## Pseudomonas aeruginosa PA3286 – Beta-ketodecanoyl-[acyl-carrier-protein] synthase

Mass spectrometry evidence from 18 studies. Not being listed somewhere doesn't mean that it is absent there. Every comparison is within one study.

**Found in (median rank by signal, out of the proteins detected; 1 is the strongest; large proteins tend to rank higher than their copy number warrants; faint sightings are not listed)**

- cultured cells (Pseudomonas aeruginosa with Pseudomonas phage WCHPA-P1); no. 220 of 3400 (1 study)
- cultured cells (Pseudomonas aeruginosa with Pseudomonas phage phiKZ); no. 220 of 3000 (2 studies, 160 to 270)
- cultured cells; no. 360 of 2500 (12 studies, middle half 330 to 420)
- intracellular in epithelial cells (Pseudomonas aeruginosa with Homo sapiens); no. 640 of 4200 (1 study)

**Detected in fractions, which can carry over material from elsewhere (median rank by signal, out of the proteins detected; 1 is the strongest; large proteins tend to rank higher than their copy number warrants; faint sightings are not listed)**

- cultured cells, cell surface; no. 180 of 930 (1 study)
- cultured cells, soluble fraction; no. 290 of 2200 (1 study)
- cultured cells, extracellular vesicles; no. 330 of 1200 (1 study)
- cultured cells, membranes; no. 720 of 3600 (1 study)

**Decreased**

- carbenicillin (4 h) vs untreated 4 h control [Pseudomonas aeruginosa clinical isolate LESB58 grown in cation-adjusted Mueller-Hinton broth]: 1.7-fold (n=4)